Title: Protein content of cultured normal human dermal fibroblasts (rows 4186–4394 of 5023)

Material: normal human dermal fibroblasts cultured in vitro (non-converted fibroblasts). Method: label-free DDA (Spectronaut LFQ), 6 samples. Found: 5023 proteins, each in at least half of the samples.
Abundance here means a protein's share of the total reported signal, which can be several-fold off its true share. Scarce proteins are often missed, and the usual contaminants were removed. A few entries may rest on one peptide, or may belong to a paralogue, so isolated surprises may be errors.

rank,gene name,accession,description,share (ppm)
4186,CTDP1,Q9Y5B0,RNA polymerase II subunit A C-terminal domain phosphatase,7.7
4187,BACC1,Q8IXM2,BPTF-associated chromatin complex component 1,7.7
4188,VPS51,Q9UID3,Vacuolar protein sorting-associated protein 51 homolog,7.7
4189,DSTYK,Q6XUX3,Dual serine/threonine and tyrosine protein kinase,7.6
4190,SMIM12,Q96EX1,Small integral membrane protein 12,7.6
4191,ERI1,Q8IV48,3'-5' exoribonuclease 1,7.6
4192,FST,P19883,Follistatin,7.6
4193,AFDN,P55196,Afadin,7.5
4194,DDX54,Q8TDD1,ATP-dependent RNA helicase DDX54,7.5
4195,SLC6A6,P31641,Sodium- and chloride-dependent taurine transporter,7.5
4196,SNX11,Q9Y5W9,Sorting nexin-11,7.5
4197,ENPP2,Q13822,Autotaxin,7.5
4198,UBXN4,Q92575,UBX domain-containing protein 4,7.5
4199,GTPBP1,O00178,GTP-binding protein 1,7.5
4200,NDUFAB1,O14561,"Acyl carrier protein, mitochondrial",7.5
4201,PHAF1,Q9BSU1,Phagosome assembly factor 1,7.4
4202,USP32,Q8NFA0,Ubiquitin carboxyl-terminal hydrolase 32,7.4
4203,HFE,Q30201,Hereditary hemochromatosis protein,7.4
4204,MMAB,Q96EY8,Corrinoid adenosyltransferase MMAB,7.4
4205,FBXL8,Q96CD0,F-box/LRR-repeat protein 8,7.4
4206,TRAPPC13,A5PLN9,Trafficking protein particle complex subunit 13,7.4
4207,AP4B1,Q9Y6B7,AP-4 complex subunit beta-1,7.4
4208,COX7A1,P24310,"Cytochrome c oxidase subunit 7A1, mitochondrial",7.4
4209,SHROOM3,Q8TF72,Protein Shroom3,7.3
4210,FXR2,P51116,RNA-binding protein FXR2,7.3
4211,BLOC1S2,Q6QNY1,Biogenesis of lysosome-related organelles complex 1 subunit 2,7.3
4212,BCAS3,Q9H6U6,BCAS3 microtubule associated cell migration factor,7.3
4213,RABGAP1L,Q5R372,Rab GTPase-activating protein 1-like,7.3
4214,TGFBRAP1,Q8WUH2,Transforming growth factor-beta receptor-associated protein 1,7.3
4215,IL1R1,P14778,Interleukin-1 receptor type 1,7.2
4216,RAP2C,Q9Y3L5,Ras-related protein Rap-2c,7.2
4217,SERINC5,Q86VE9,Serine incorporator 5,7.2
4218,SHPK,Q9UHJ6,Sedoheptulokinase,7.2
4219,ASDURF,L0R819,ASNSD1 upstream open reading frame protein,7.2
4220,FADD,Q13158,FAS-associated death domain protein,7.2
4221,RAVER1,Q8IY67,Ribonucleoprotein PTB-binding 1,7.2
4222,DTNA,Q9Y4J8,Dystrobrevin alpha,7.2
4223,ISOC1,Q96CN7,Isochorismatase domain-containing protein 1,7.1
4224,CAMK2G,Q13555,Calcium/calmodulin-dependent protein kinase type II subunit gamma,7.1
4225,DKK3,Q9UBP4,Dickkopf-related protein 3,7.1
4226,SMAP,O00193,Small acidic protein,7.1
4227,PDS5B,Q9NTI5,Sister chromatid cohesion protein PDS5 homolog B,7.1
4228,EFNB1,P98172,Ephrin-B1,7.1
4229,WASHC3,Q9Y3C0,WASH complex subunit 3,7.1
4230,GET1,O00258,Guided entry of tail-anchored proteins factor 1,7
4231,XIAP,P98170,E3 ubiquitin-protein ligase XIAP,7
4232,DDX56,Q9NY93,Probable ATP-dependent RNA helicase DDX56,7
4233,BTN2A1,Q7KYR7,Butyrophilin subfamily 2 member A1,7
4234,UQCC1,Q9NVA1,Ubiquinol-cytochrome c reductase complex assembly factor 1,7
4235,NME7,Q9Y5B8,Nucleoside diphosphate kinase homolog 7,7
4236,WDR91,A4D1P6,WD repeat-containing protein 91,7
4237,COL13A1,A0A2R8YGI3,Collagen type XIII alpha 1 chain,7
4238,SPATA20,Q8TB22,Spermatogenesis-associated protein 20,7
4239,LSG1,Q9H089,Large subunit GTPase 1 homolog,7
4240,MRPL4,Q9BYD3,Large ribosomal subunit protein uL4m,7
4241,NOL3,O60936,Nucleolar protein 3,6.9
4242,GDE1,Q9NZC3,Glycerophosphodiester phosphodiesterase 1,6.9
4243,FITM2,Q8N6M3,Acyl-coenzyme A diphosphatase FITM2,6.9
4244,STK38L,Q9Y2H1,Serine/threonine-protein kinase 38-like,6.9
4245,GAMT,Q14353,Guanidinoacetate N-methyltransferase,6.9
4246,MMGT1,Q8N4V1,ER membrane protein complex subunit 5,6.9
4247,DVL3,Q92997,Segment polarity protein dishevelled homolog DVL-3,6.9
4248,XG,P55808,Glycoprotein Xg,6.9
4249,C2orf76,Q3KRA6,UPF0538 protein C2orf76,6.9
4250,VAMP5,O95183,Vesicle-associated membrane protein 5,6.9
4251,TECPR2,O15040,Tectonin beta-propeller repeat-containing protein 2,6.9
4252,DCUN1D3,Q8IWE4,DCN1-like protein 3,6.8
4253,BOP1,Q14137,Ribosome biogenesis protein BOP1,6.8
4254,LYRM4,Q9HD34,LYR motif-containing protein 4,6.8
4255,GADD45GIP1,Q8TAE8,Large ribosomal subunit protein mL64,6.8
4256,BET1L,Q9NYM9,BET1-like protein,6.7
4257,IL13RA2,Q14627,Interleukin-13 receptor subunit alpha-2,6.7
4258,BRI3BP,Q8WY22,BRI3-binding protein,6.7
4259,C14orf119,Q9NWQ9,Uncharacterized protein C14orf119,6.7
4260,PAAF1,Q9BRP4,Proteasomal ATPase-associated factor 1,6.7
4261,EIF4EBP2,Q13542,Eukaryotic translation initiation factor 4E-binding protein 2,6.7
4262,GABARAPL1,Q9H0R8,Gamma-aminobutyric acid receptor-associated protein-like 1,6.6
4263,SSBP3,Q9BWW4,Single-stranded DNA-binding protein 3,6.6
4264,SNX21,Q969T3,Sorting nexin-21,6.6
4265,RUSF1,Q96GQ5,RUS family member 1,6.6
4266,WIPF1,O43516,WAS/WASL-interacting protein family member 1,6.6
4267,LDAF1,Q96B96,Lipid droplet assembly factor 1,6.6
4268,CDC42EP4,Q9H3Q1,Cdc42 effector protein 4,6.6
4269,STX6,O43752,Syntaxin-6,6.5
4270,SHOC2,Q9UQ13,Leucine-rich repeat protein SHOC-2,6.5
4271,ZC3H14,Q6PJT7,Zinc finger CCCH domain-containing protein 14,6.5
4272,PIP4P1,Q86T03,"Type 1 phosphatidylinositol 4,5-bisphosphate 4-phosphatase",6.5
4273,CRELD1,Q96HD1,Protein disulfide isomerase CRELD1,6.5
4274,MICA,Q29983,MHC class I polypeptide-related sequence A,6.5
4275,SMPDL3A,Q92484,Cyclic GMP-AMP phosphodiesterase SMPDL3A,6.5
4276,MCMBP,Q9BTE3,Mini-chromosome maintenance complex-binding protein,6.5
4277,GNPNAT1,Q96EK6,Glucosamine 6-phosphate N-acetyltransferase,6.5
4278,AEBP1,Q8IUX7,Adipocyte enhancer-binding protein 1,6.5
4279,ASH2L,Q9UBL3,Set1/Ash2 histone methyltransferase complex subunit ASH2,6.5
4280,IWS1,Q96ST2,Protein IWS1 homolog,6.4
4281,VPS8,Q8N3P4,Vacuolar protein sorting-associated protein 8 homolog,6.4
4282,RIMOC1,A6NDU8,RAB7A-interacting MON1-CCZ1 complex subunit 1,6.4
4283,MPHOSPH10,O00566,U3 small nucleolar ribonucleoprotein protein MPP10,6.4
4284,FAM120B,Q96EK7,Constitutive coactivator of peroxisome proliferator-activated receptor gamma,6.4
4285,PI4KB,Q9UBF8,Phosphatidylinositol 4-kinase beta,6.4
4286,PARVB,Q9HBI1,Beta-parvin,6.4
4287,TMEM179B,Q7Z7N9,Transmembrane protein 179B,6.4
4288,CASTOR2,A6NHX0,Cytosolic arginine sensor for mTORC1 subunit 2,6.4
4289,RHOQ,P17081,Rho-related GTP-binding protein RhoQ,6.4
4290,HMGA2,P52926,High mobility group protein HMGI-C,6.4
4291,ENPP4,Q9Y6X5,Bis(5'-adenosyl)-triphosphatase ENPP4,6.4
4292,CCN2,P29279,CCN family member 2,6.4
4293,ADH1B,P00325,All-trans-retinol dehydrogenase [NAD(+)] ADH1B,6.3
4294,RBM28,Q9NW13,RNA-binding protein 28,6.3
4295,FMNL2,Q96PY5,Formin-like protein 2,6.3
4296,CDK7,P50613,Cyclin-dependent kinase 7,6.3
4297,MTMR1,Q13613,Phosphatidylinositol-3-phosphate phosphatase MTMR1,6.3
4298,PFKFB2,O60825,"6-phosphofructo-2-kinase/fructose-2,6-bisphosphatase 2",6.3
4299,RPL37A,P61513,Large ribosomal subunit protein eL43,6.3
4300,RICTOR,Q6R327,Rapamycin-insensitive companion of mTOR,6.3
4301,HDHD2,Q9H0R4,Haloacid dehalogenase-like hydrolase domain-containing protein 2,6.3
4302,KATNAL1,Q9BW62,Katanin p60 ATPase-containing subunit A-like 1,6.3
4303,BLOC1S6,Q9UL45,Biogenesis of lysosome-related organelles complex 1 subunit 6,6.3
4304,PIK3R2,O00459,Phosphatidylinositol 3-kinase regulatory subunit beta,6.3
4305,TGFBR3,Q03167,Transforming growth factor beta receptor type 3,6.2
4306,OSMR,Q99650,Oncostatin-M-specific receptor subunit beta,6.2
4307,RIPK2,O43353,Receptor-interacting serine/threonine-protein kinase 2,6.2
4308,SDHAF4,Q5VUM1,"Succinate dehydrogenase assembly factor 4, mitochondrial",6.2
4309,RBFOX2,O43251,RNA binding protein fox-1 homolog 2,6.2
4310,BACE1,P56817,Beta-secretase 1,6.2
4311,RNF114,Q9Y508,E3 ubiquitin-protein ligase RNF114,6.2
4312,CFDP1,Q9UEE9,Craniofacial development protein 1,6.1
4313,CDKN2C,P42773,Cyclin-dependent kinase 4 inhibitor C,6.1
4314,PTPN13,Q12923,Tyrosine-protein phosphatase non-receptor type 13,6.1
4315,LIMK1,P53667,LIM domain kinase 1,6.1
4316,CMC2,Q9NRP2,COX assembly mitochondrial protein 2 homolog,6.1
4317,NT5DC3,Q86UY8,5'-nucleotidase domain-containing protein 3,6.1
4318,PTS,Q03393,6-pyruvoyl tetrahydrobiopterin synthase,6
4319,BORCS7,Q96B45,BLOC-1-related complex subunit 7,6
4320,EEF2K,O00418,Eukaryotic elongation factor 2 kinase,6
4321,LSM1,O15116,U6 snRNA-associated Sm-like protein LSm1,6
4322,NF1,P21359,Neurofibromin,6
4323,LAS1L,Q9Y4W2,Ribosomal biogenesis protein LAS1L,6
4324,LIG3,P49916,DNA ligase 3,6
4325,SPC24,Q8NBT2,Kinetochore protein Spc24,6
4326,MRPL40,Q9NQ50,Large ribosomal subunit protein mL40,5.9
4327,SYNJ1,O43426,Synaptojanin-1,5.9
4328,CAPS,Q13938,Calcyphosin,5.9
4329,NKIRAS1,Q9NYS0,NF-kappa-B inhibitor-interacting Ras-like protein 1,5.9
4330,PCOLCE,Q15113,Procollagen C-endopeptidase enhancer 1,5.9
4331,EXT2,Q93063,Exostosin-2,5.9
4332,VKORC1,Q9BQB6,Vitamin K epoxide reductase complex subunit 1,5.9
4333,WDR55,Q9H6Y2,WD repeat-containing protein 55,5.9
4334,CCDC134,Q9H6E4,Coiled-coil domain-containing protein 134,5.8
4335,UBQLN4,Q9NRR5,Ubiquilin-4,5.8
4336,SLC7A14,Q8TBB6,Solute carrier family 7 member 14,5.8
4337,QSOX1,O00391,Sulfhydryl oxidase 1,5.8
4338,TNFAIP8,O95379,Tumor necrosis factor alpha-induced protein 8,5.8
4339,TP53RK,Q96S44,EKC/KEOPS complex subunit TP53RK,5.8
4340,NBR1,Q14596,Next to BRCA1 gene 1 protein,5.8
4341,HDAC7,Q8WUI4,Histone deacetylase 7,5.8
4342,MZT2B,Q6NZ67,Mitotic-spindle organizing protein 2B,5.8
4343,TLE1/TLE2,Q04724,Transducin-like enhancer protein 1,5.8
4344,CHUK,O15111,Inhibitor of nuclear factor kappa-B kinase subunit alpha,5.8
4345,MRPL16,Q9NX20,Large ribosomal subunit protein uL16m,5.8
4346,UBL3,O95164,Ubiquitin-like protein 3,5.8
4347,CDC73,Q6P1J9,Parafibromin,5.8
4348,AATF,Q9NY61,Protein AATF,5.7
4349,GINM1,Q9NU53,Glycoprotein integral membrane protein 1,5.7
4350,SAMD9,Q5K651,Sterile alpha motif domain-containing protein 9,5.7
4351,SLC29A1,Q99808,Equilibrative nucleoside transporter 1,5.7
4352,EVA1B,Q9NVM1,Protein eva-1 homolog B,5.6
4353,DPY19L1,A0A1B0GW05,Dpy-19 like C-mannosyltransferase 1,5.6
4354,RNF25,Q96BH1,E3 ubiquitin-protein ligase RNF25,5.6
4355,KIAA1191,Q96A73,Putative monooxygenase p33MONOX,5.6
4356,FAM136A,Q96C01,Protein FAM136A,5.6
4357,WDR3,Q9UNX4,WD repeat-containing protein 3,5.6
4358,AGPAT2,O15120,1-acyl-sn-glycerol-3-phosphate acyltransferase beta,5.6
4359,ATP8B1,O43520,Phospholipid-transporting ATPase IC,5.6
4360,TMEM135,Q86UB9,Transmembrane protein 135,5.6
4361,MTPAP,Q9NVV4,"Poly(A) RNA polymerase, mitochondrial",5.5
4362,COG8,Q96MW5,Conserved oligomeric Golgi complex subunit 8,5.5
4363,MGARP,Q8TDB4,Protein MGARP,5.5
4364,ATE1,A0A8I5KNT9,Arginyl-tRNA--protein transferase 1,5.5
4365,TIMM8A,O60220,Mitochondrial import inner membrane translocase subunit Tim8 A,5.5
4366,SPATA18,Q8TC71,Mitochondria-eating protein,5.5
4367,MRPS18A,Q9NVS2,Large ribosomal subunit protein mL66,5.5
4368,MLST8,Q9BVC4,Target of rapamycin complex subunit LST8,5.5
4369,CTR9,Q6PD62,RNA polymerase-associated protein CTR9 homolog,5.5
4370,ABI2,Q9NYB9,Abl interactor 2,5.4
4371,ERCC2,P18074,General transcription and DNA repair factor IIH helicase subunit XPD,5.4
4372,HMGN3,Q15651,High mobility group nucleosome-binding domain-containing protein 3,5.4
4373,CELF2,O95319,CUGBP Elav-like family member 2,5.4
4374,MRPS24,Q96EL2,Small ribosomal subunit protein uS3m,5.4
4375,MAP3K7,O43318,Mitogen-activated protein kinase kinase kinase 7,5.4
4376,PGAM2,P15259,Phosphoglycerate mutase 2,5.4
4377,PRKD1,Q15139,Serine/threonine-protein kinase D1,5.4
4378,CWC15,Q9P013,Spliceosome-associated protein CWC15 homolog,5.4
4379,MGAT4B,Q9UQ53,"Alpha-1,3-mannosyl-glycoprotein 4-beta-N-acetylglucosaminyltransferase B",5.4
4380,TAF7,Q15545,Transcription initiation factor TFIID subunit 7,5.4
4381,TIMM8B,Q9Y5J9,Mitochondrial import inner membrane translocase subunit Tim8 B,5.4
4382,SCAF4,O95104,SR-related and CTD-associated factor 4,5.3
4383,VAT1L,Q9HCJ6,Synaptic vesicle membrane protein VAT-1 homolog-like,5.3
4384,DIPK1A,Q5T7M9,Divergent protein kinase domain 1A,5.3
4385,EIF1AD,Q8N9N8,Probable RNA-binding protein EIF1AD,5.3
4386,FAM168A,Q92567,Protein FAM168A,5.3
4387,NUP35,Q8NFH5,Nucleoporin NUP35,5.3
4388,YTHDC1,Q96MU7,YTH domain-containing protein 1,5.2
4389,THUMPD3,Q9BV44,tRNA (guanine(6)-N(2))-methyltransferase THUMP3,5.2
4390,SHMT1,P34896,"Serine hydroxymethyltransferase, cytosolic",5.2
4391,GSDMD,P57764,Gasdermin-D,5.2
4392,BACE2,Q9Y5Z0,Beta-secretase 2,5.2
4393,SLC7A5,Q01650,Large neutral amino acids transporter small subunit 1,5.2
4394,FAR1,Q8WVX9,Fatty acyl-CoA reductase 1,5.2